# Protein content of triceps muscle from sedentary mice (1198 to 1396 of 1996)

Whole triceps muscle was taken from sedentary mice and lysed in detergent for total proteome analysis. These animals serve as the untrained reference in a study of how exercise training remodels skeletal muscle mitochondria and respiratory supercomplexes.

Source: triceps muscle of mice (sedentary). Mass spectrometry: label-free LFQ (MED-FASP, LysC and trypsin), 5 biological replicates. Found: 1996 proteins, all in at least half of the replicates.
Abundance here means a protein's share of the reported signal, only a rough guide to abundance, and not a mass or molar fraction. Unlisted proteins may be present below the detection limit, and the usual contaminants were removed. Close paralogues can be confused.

| Rank | Gene | Protein name | Abundance (ppm) | Found in |
| --- | --- | --- | --- | --- |
| 1198 | Lypla2 | Acyl-protein thioesterase 2 | 9.8 | 5/5 |
| 1199 | Rps27l | Small ribosomal subunit protein eS27-like | 9.8 | 5/5 |
| 1200 | Cbr4 | 3-oxoacyl-[acyl-carrier-protein] reductase | 9.8 | 5/5 |
| 1201 | Hsph1 | Heat shock protein 105 kDa | 9.8 | 5/5 |
| 1202 | S100a1 | Protein S100-A1 | 9.8 | 3/5 |
| 1203 | Eif3c | Eukaryotic translation initiation factor 3 subunit C | 9.7 | 5/5 |
| 1204 | Tgfbi | Transforming growth factor-beta-induced protein ig-h3 | 9.7 | 5/5 |
| 1205 | Rpl28 | Large ribosomal subunit protein eL28 | 9.7 | 5/5 |
| 1206 | Grpel1 | GrpE protein homolog 1, mitochondrial | 9.7 | 4/5 |
| 1207 | Vmp1 | Vacuole membrane protein 1 | 9.7 | 5/5 |
| 1208 | Lancl1 | Glutathione S-transferase LANCL1 | 9.6 | 5/5 |
| 1209 | Bcs1l | Mitochondrial chaperone BCS1 | 9.6 | 5/5 |
| 1210 | Ado | 2-aminoethanethiol dioxygenase | 9.5 | 5/5 |
| 1211 | Tfg | PB1 domain-containing protein | 9.5 | 5/5 |
| 1212 | Pclo | Protein piccolo | 9.5 | 3/5 |
| 1213 | Tubb2b | Tubulin beta-2B chain | 9.4 | 5/5 |
| 1214 | Ak3 | GTP:AMP phosphotransferase AK3, mitochondrial | 9.4 | 5/5 |
| 1215 | Tmem256 | Transmembrane protein 256 | 9.4 | 4/5 |
| 1216 | Dcaf6 | DDB1- and CUL4-associated factor 6 | 9.4 | 4/5 |
| 1217 | Adk | Adenosine kinase | 9.4 | 5/5 |
| 1218 | Gfm2 | Ribosome-releasing factor 2, mitochondrial | 9.4 | 5/5 |
| 1219 | Rdh14 | Retinol dehydrogenase 14 | 9.3 | 5/5 |
| 1220 | Myof | Myoferlin | 9.3 | 5/5 |
| 1221 | Igkc | Immunoglobulin kappa constant | 9.3 | 5/5 |
| 1222 | Tmem126a | Transmembrane protein 126A | 9.3 | 5/5 |
| 1223 | Tfam | Transcription factor A, mitochondrial | 9.2 | 5/5 |
| 1224 | Kpna4 | Importin subunit alpha-3 | 9.2 | 5/5 |
| 1225 | Nqo1 | NAD(P)H dehydrogenase [quinone] 1 | 9.2 | 5/5 |
| 1226 | Ankrd2 | Ankyrin repeat domain-containing protein 2 | 9.2 | 5/5 |
| 1227 | Cpne3 | Copine-3 | 9.1 | 5/5 |
| 1228 | Cltb | Clathrin light chain B | 9.1 | 5/5 |
| 1229 | Agpat3 | 1-acyl-sn-glycerol-3-phosphate acyltransferase gamma | 9.1 | 5/5 |
| 1230 | Bzw2 | eIF5-mimic protein 1 | 9.1 | 5/5 |
| 1231 | Septin2 | Septin-2 | 9.1 | 5/5 |
| 1232 | Npm1 | Nucleophosmin | 9.1 | 5/5 |
| 1233 | Prxl2a | Peroxiredoxin-like 2A | 9 | 5/5 |
| 1234 | Gng5 | Guanine nucleotide-binding protein G(I)/G(S)/G(O) subunit gamma-5 | 9 | 5/5 |
| 1235 | Psmd12 | 26S proteasome non-ATPase regulatory subunit 12 | 9 | 5/5 |
| 1236 | Tmem161a | Transmembrane protein 161A | 9 | 5/5 |
| 1237 | Elavl1 | ELAV-like protein 1 | 8.9 | 5/5 |
| 1238 | Scarb2 | Lysosome membrane protein 2 | 8.9 | 5/5 |
| 1239 | Picalm | Phosphatidylinositol-binding clathrin assembly protein | 8.9 | 5/5 |
| 1240 | Pon3 | Serum paraoxonase/lactonase 3 | 8.8 | 4/5 |
| 1241 | Pcbp2 | Poly(rC)-binding protein 2 | 8.8 | 4/5 |
| 1242 | Uchl3/Uchl4 | Ubiquitin carboxyl-terminal hydrolase isozyme L3 | 8.8 | 4/5 |
| 1243 | Prkab2 | 5'-AMP-activated protein kinase subunit beta-2 | 8.8 | 5/5 |
| 1244 | Tagln2 | Transgelin-2 | 8.7 | 5/5 |
| 1245 | U2af2 | Splicing factor U2AF 65 kDa subunit | 8.7 | 5/5 |
| 1246 | Acy1 | Aminoacylase-1 | 8.7 | 5/5 |
| 1247 | Mrpl4 | Large ribosomal subunit protein uL4m | 8.7 | 5/5 |
| 1248 | Lrpap1 | Alpha-2-macroglobulin receptor-associated protein | 8.7 | 5/5 |
| 1249 | Coro1a | Coronin-1A | 8.6 | 4/5 |
| 1250 | Cops8 | COP9 signalosome complex subunit 8 | 8.6 | 4/5 |
| 1251 | Cobl | Protein cordon-bleu | 8.6 | 5/5 |
| 1252 | Wfs1 | Wolframin | 8.6 | 5/5 |
| 1253 | Mrps34 | Small ribosomal subunit protein mS34 | 8.6 | 5/5 |
| 1254 | Crkl | Crk-like protein | 8.6 | 5/5 |
| 1255 | Ano10 | Anoctamin-10 | 8.5 | 5/5 |
| 1256 | Atp2b1 | Plasma membrane calcium-transporting ATPase 1 | 8.5 | 5/5 |
| 1257 | Serpinf2 | Alpha-2-antiplasmin | 8.5 | 5/5 |
| 1258 | Synj2bp | Synaptojanin-2-binding protein | 8.5 | 5/5 |
| 1259 | Dglucy | D-glutamate cyclase, mitochondrial | 8.5 | 5/5 |
| 1260 | Etf1 | Eukaryotic peptide chain release factor subunit 1 | 8.5 | 5/5 |
| 1261 | Strap | Serine-threonine kinase receptor-associated protein | 8.5 | 5/5 |
| 1262 | Micos10 | MICOS complex subunit Mic10 | 8.5 | 5/5 |
| 1263 | Epm2a | Laforin | 8.5 | 5/5 |
| 1264 | Iqgap1 | Ras GTPase-activating-like protein IQGAP1 | 8.4 | 5/5 |
| 1265 | Psmd4 | 26S proteasome non-ATPase regulatory subunit 4 | 8.4 | 5/5 |
| 1266 | RTRAF | RNA transcription, translation and transport factor protein | 8.4 | 5/5 |
| 1267 | Purb | Transcriptional regulator protein Pur-beta | 8.4 | 5/5 |
| 1268 | Ddx6 | Probable ATP-dependent RNA helicase DDX6 | 8.4 | 5/5 |
| 1269 | Hspb3 | Heat shock protein beta-3 | 8.4 | 5/5 |
| 1270 | Map2k3 | Dual specificity mitogen-activated protein kinase kinase 3 | 8.3 | 5/5 |
| 1271 | Timm50 | Mitochondrial import inner membrane translocase subunit TIM50 | 8.3 | 5/5 |
| 1272 | Cavin3 | Caveolae-associated protein 3 | 8.3 | 5/5 |
| 1273 | Snx2 | Sorting nexin-2 | 8.2 | 5/5 |
| 1274 | Ccdc47 | PAT complex subunit CCDC47 | 8.2 | 5/5 |
| 1275 | Nexn | Nexilin | 8.2 | 5/5 |
| 1276 | Ak2 | Adenylate kinase 2, mitochondrial | 8.2 | 4/5 |
| 1277 | Cyb5a | Cytochrome b5 | 8.2 | 5/5 |
| 1278 | Btf3 | Transcription factor BTF3 | 8.1 | 4/5 |
| 1279 | Nsf | Vesicle-fusing ATPase | 8.1 | 5/5 |
| 1280 | Pip4k2b | Phosphatidylinositol 5-phosphate 4-kinase type-2 beta | 8.1 | 5/5 |
| 1281 | Lbr | Delta(14)-sterol reductase LBR | 8 | 5/5 |
| 1282 | Coq7 | NADPH-dependent 3-demethoxyubiquinone 3-hydroxylase, mitochondrial | 8 | 5/5 |
| 1283 | Dusp29 | Dual specificity phosphatase 29 | 8 | 5/5 |
| 1284 | Pmpca | Mitochondrial-processing peptidase subunit alpha | 8 | 5/5 |
| 1285 | Eif1/Eif1b | Eukaryotic translation initiation factor 1 | 8 | 5/5 |
| 1286 | Ubqln1 | Ubiquilin-1 | 7.9 | 5/5 |
| 1287 | Plaa | Phospholipase A-2-activating protein | 7.9 | 5/5 |
| 1288 | Cisd3 | CDGSH iron-sulfur domain-containing protein 3, mitochondrial | 7.9 | 5/5 |
| 1289 | Dnajb2 | DnaJ homolog subfamily B member 2 | 7.9 | 5/5 |
| 1290 | Nploc4 | Nuclear protein localization protein 4 homolog | 7.9 | 5/5 |
| 1291 | Khk | Ketohexokinase | 7.9 | 5/5 |
| 1292 | Impdh2 | Inosine-5'-monophosphate dehydrogenase 2 | 7.9 | 5/5 |
| 1293 | Snd1 | Staphylococcal nuclease domain-containing protein 1 | 7.8 | 5/5 |
| 1294 | Bpnt1 | 3'(2'),5'-bisphosphate nucleotidase 1 | 7.8 | 5/5 |
| 1295 | Arih1 | E3 ubiquitin-protein ligase ARIH1 | 7.8 | 5/5 |
| 1296 | Eml1 | Echinoderm microtubule-associated protein-like 1 | 7.8 | 5/5 |
| 1297 | Rab21 | Ras-related protein Rab-21 | 7.8 | 5/5 |
| 1298 | Strn3 | Striatin-3 | 7.8 | 5/5 |
| 1299 | Npepl1 | Probable aminopeptidase NPEPL1 | 7.8 | 5/5 |
| 1300 | Sgcb | Beta-sarcoglycan | 7.8 | 5/5 |
| 1301 | Htra2 | Serine protease HTRA2, mitochondrial | 7.7 | 5/5 |
| 1302 | Dhx9 | ATP-dependent RNA helicase A | 7.7 | 5/5 |
| 1303 | Gpx1 | Glutathione peroxidase 1 | 7.7 | 5/5 |
| 1304 | Ccdc124 | Coiled-coil domain-containing protein 124 | 7.7 | 5/5 |
| 1305 | Pgm5 | Phosphoglucomutase-like protein 5 | 7.6 | 5/5 |
| 1306 | Tmed5 | Transmembrane emp24 domain-containing protein 5 | 7.6 | 4/5 |
| 1307 | Rraga/Rragb | Ras-related GTP-binding protein A | 7.6 | 5/5 |
| 1308 | Syne2 | Nesprin-2 | 7.6 | 3/5 |
| 1309 | Map2k2 | Dual specificity mitogen-activated protein kinase kinase 2 | 7.6 | 5/5 |
| 1310 | Adhfe1 | Hydroxyacid-oxoacid transhydrogenase, mitochondrial | 7.6 | 5/5 |
| 1311 | Abcf2 | ATP-binding cassette sub-family F member 2 | 7.5 | 5/5 |
| 1312 | Hspa12b | Heat shock 70 kDa protein 12B | 7.5 | 5/5 |
| 1313 | Ucp3 | Putative mitochondrial transporter UCP3 | 7.5 | 5/5 |
| 1314 | Cul3 | Cullin-3 | 7.5 | 4/5 |
| 1315 | Ap2a1 | AP-2 complex subunit alpha-1 | 7.5 | 5/5 |
| 1316 | Set | Protein SET | 7.5 | 5/5 |
| 1317 | Ptges3 | Prostaglandin E synthase 3 | 7.5 | 5/5 |
| 1318 | Eif3d | Eukaryotic translation initiation factor 3 subunit D | 7.5 | 5/5 |
| 1319 | Glrx5 | Glutaredoxin-related protein 5, mitochondrial | 7.5 | 5/5 |
| 1320 | Postn | Periostin | 7.4 | 5/5 |
| 1321 | Phospho1 | Phosphoethanolamine/phosphocholine phosphatase | 7.4 | 5/5 |
| 1322 | Gpd1l | Glycerol-3-phosphate dehydrogenase 1-like protein | 7.4 | 5/5 |
| 1323 | Tbc1d17 | TBC1 domain family member 17 | 7.4 | 5/5 |
| 1324 | Setd7 | Histone-lysine N-methyltransferase SETD7 | 7.4 | 5/5 |
| 1325 | Cilp2 | Cartilage intermediate layer protein 2 | 7.4 | 5/5 |
| 1326 | Anxa3 | Annexin A3 | 7.3 | 5/5 |
| 1327 | Lancl2 | LanC-like protein 2 | 7.3 | 5/5 |
| 1328 | Samhd1 | Deoxynucleoside triphosphate triphosphohydrolase SAMHD1 | 7.3 | 5/5 |
| 1329 | Tacc2 | Transforming, acidic coiled-coil containing protein 2 | 7.3 | 5/5 |
| 1330 | Ephx1 | Epoxide hydrolase 1 | 7.2 | 5/5 |
| 1331 | Mcts1 | Malignant T-cell-amplified sequence 1 | 7.2 | 5/5 |
| 1332 | Perm1 | PGC-1 and ERR-induced regulator in muscle protein 1 | 7.2 | 4/5 |
| 1333 | Rad23a | UV excision repair protein RAD23 | 7.2 | 5/5 |
| 1334 | Snrpd3 | Small nuclear ribonucleoprotein Sm D3 | 7.1 | 5/5 |
| 1335 | Acad8 | Isobutyryl-CoA dehydrogenase, mitochondrial | 7.1 | 5/5 |
| 1336 | Nt5dc3 | 5'-nucleotidase domain-containing protein 3 | 7.1 | 5/5 |
| 1337 | Prmt1 | Protein arginine N-methyltransferase 1 | 7.1 | 5/5 |
| 1338 | Mvp | Major vault protein | 7.1 | 5/5 |
| 1339 | Lamp1 | Lysosome-associated membrane glycoprotein 1 | 7.1 | 5/5 |
| 1340 | Nt5c3a | Cytosolic 5'-nucleotidase 3A | 7.1 | 5/5 |
| 1341 | Hmgcl | Hydroxymethylglutaryl-CoA lyase, mitochondrial | 7 | 5/5 |
| 1342 | Pdcd6 | Programmed cell death protein 6 | 7 | 3/5 |
| 1343 | Kyat1 | Kynurenine--oxoglutarate transaminase 1 | 7 | 5/5 |
| 1344 | Slc4a1 | Band 3 anion transport protein | 7 | 5/5 |
| 1345 | Eri3 | ERI1 exoribonuclease 3 | 6.9 | 4/5 |
| 1346 | Isoc2a | Isochorismatase domain-containing protein 2A | 6.9 | 5/5 |
| 1347 | Txnrd2 | Thioredoxin reductase 2, mitochondrial | 6.9 | 4/5 |
| 1348 | Tmt1a | Methyltransferase like 7A1 | 6.9 | 5/5 |
| 1349 | Cald1 | Caldesmon 1 | 6.9 | 5/5 |
| 1350 | Opa3 | Optic atrophy 3 protein homolog | 6.8 | 4/5 |
| 1351 | Ptrh2 | Peptidyl-tRNA hydrolase 2, mitochondrial | 6.8 | 5/5 |
| 1352 | Mtres1 | Mitochondrial transcription rescue factor 1 | 6.8 | 5/5 |
| 1353 | Asb2 | Ankyrin repeat and SOCS box protein 2 | 6.8 | 5/5 |
| 1354 | Cept1 | Choline/ethanolaminephosphotransferase 1 | 6.8 | 5/5 |
| 1355 | Pm20d2 | Xaa-Arg dipeptidase | 6.8 | 5/5 |
| 1356 | Pcyox1 | Prenylcysteine oxidase 1 | 6.8 | 5/5 |
| 1357 | Srsf1 | Serine/arginine-rich splicing factor 1 | 6.7 | 5/5 |
| 1358 | Mtx1 | Metaxin-1 | 6.7 | 5/5 |
| 1359 | Anp32a | Acidic leucine-rich nuclear phosphoprotein 32 family member A | 6.7 | 5/5 |
| 1360 | Ssbp1 | Single-stranded DNA-binding protein, mitochondrial | 6.7 | 5/5 |
| 1361 | Nos1 | Nitric oxide synthase 1 | 6.6 | 4/5 |
| 1362 | Ptma | Prothymosin alpha | 6.6 | 5/5 |
| 1363 | Aldh5a1 | Succinate-semialdehyde dehydrogenase, mitochondrial | 6.6 | 4/5 |
| 1364 | Csnk2b | Casein kinase II subunit beta | 6.6 | 5/5 |
| 1365 | Tmem33 | Transmembrane protein 33 | 6.6 | 5/5 |
| 1366 | Atox1 | Copper transport protein ATOX1 | 6.6 | 5/5 |
| 1367 | Naa10 | N-alpha-acetyltransferase 10 | 6.5 | 5/5 |
| 1368 | Ube3a | Ubiquitin-protein ligase E3A | 6.5 | 5/5 |
| 1369 | Preb | Guanine nucleotide-exchange factor SEC12 | 6.5 | 5/5 |
| 1370 | H6pd | GDH/6PGL endoplasmic bifunctional protein | 6.5 | 5/5 |
| 1371 | Scp2 | Sterol carrier protein 2 | 6.4 | 5/5 |
| 1372 | Spg7 | Mitochondrial inner membrane m-AAA protease component paraplegin | 6.4 | 5/5 |
| 1373 | Ptpa | Serine/threonine-protein phosphatase 2A activator | 6.4 | 5/5 |
| 1374 | Rcsd1 | CapZ-interacting protein | 6.4 | 5/5 |
| 1375 | Cluh | Clustered mitochondria protein homolog | 6.4 | 5/5 |
| 1376 | Vat1 | Synaptic vesicle membrane protein VAT-1 homolog | 6.4 | 5/5 |
| 1377 | Rap1gap2 | Rap1 GTPase-activating protein 2 | 6.4 | 3/5 |
| 1378 | Mlip | Muscular LMNA-interacting protein | 6.4 | 5/5 |
| 1379 | Slc12a2 | Solute carrier family 12 member 2 | 6.4 | 5/5 |
| 1380 | Ttc38 | Tetratricopeptide repeat protein 38 | 6.4 | 5/5 |
| 1381 | Itih2 | Inter-alpha-trypsin inhibitor heavy chain H2 | 6.4 | 5/5 |
| 1382 | Prob1 | Proline rich basic protein 1 | 6.4 | 5/5 |
| 1383 | Selenot | Thioredoxin reductase-like selenoprotein T | 6.3 | 5/5 |
| 1384 | Sec24c | SEC24 homolog C, COPII coat complex component | 6.3 | 5/5 |
| 1385 | Lrrc39 | Leucine-rich repeat-containing protein 39 | 6.3 | 4/5 |
| 1386 | Myl9 | Myosin regulatory light polypeptide 9 | 6.3 | 5/5 |
| 1387 | Armc1 | Armadillo repeat-containing protein 1 | 6.2 | 4/5 |
| 1388 | Tomm22 | Mitochondrial import receptor subunit TOM22 homolog | 6.2 | 4/5 |
| 1389 | Ywhaq | 14-3-3 protein theta | 6.2 | 5/5 |
| 1390 | Rpl37a | Large ribosomal subunit protein eL43 | 6.2 | 5/5 |
| 1391 | Serpinb1a | Leukocyte elastase inhibitor A | 6.2 | 5/5 |
| 1392 | Cenpv | Centromere protein V | 6.2 | 5/5 |
| 1393 | Map2k4 | Dual specificity mitogen-activated protein kinase kinase 4 | 6.2 | 5/5 |
| 1394 | F13a1 | Coagulation factor XIII A chain | 6.2 | 5/5 |
| 1395 | Csnk2a2 | Casein kinase II subunit alpha' | 6.2 | 3/5 |
| 1396 | Upf1 | Regulator of nonsense transcripts 1 | 6.2 | 5/5 |